## CLCA2, Calcium-activated chloride channel regulator 1 in Macaca mulatta

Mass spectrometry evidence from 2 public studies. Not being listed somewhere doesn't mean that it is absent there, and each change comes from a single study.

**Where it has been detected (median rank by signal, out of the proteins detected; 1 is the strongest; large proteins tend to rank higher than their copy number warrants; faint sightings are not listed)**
ileocecum [no. 110 of 5300 (1 study)]
cecum [no. 130 of 6500 (1 study)]
duodenum [no. 190 of 5900 (1 study)]
lung [no. 1700 of 6200 (1 study)]
stomach [no. 2500 of 6600 (1 study)]

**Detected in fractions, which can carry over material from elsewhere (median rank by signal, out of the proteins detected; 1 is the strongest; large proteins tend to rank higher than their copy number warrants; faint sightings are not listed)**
amniotic fluid, depleted of abundant proteins [no. 190 of 1300 (1 study)]

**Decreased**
gestation day 110 vs day 85 [albumin-depleted amniotic fluid from pregnant rhesus macaques]: 3.5-fold (n=7)
gestation day 135 vs day 85 [albumin-depleted amniotic fluid from pregnant rhesus macaques]: 3.1-fold (n=7)